## Equus caballus SPINK5 Serine peptidase inhibitor Kazal type 5

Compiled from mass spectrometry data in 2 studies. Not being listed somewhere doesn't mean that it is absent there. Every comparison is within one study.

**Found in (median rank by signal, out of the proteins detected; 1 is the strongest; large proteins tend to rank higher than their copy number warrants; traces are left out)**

  seminal plasma [#160 of 550 (1 study)]
  left ventricle [#1700 of 2700 (1 study)]
  right atrium [#2000 of 3000 (1 study)]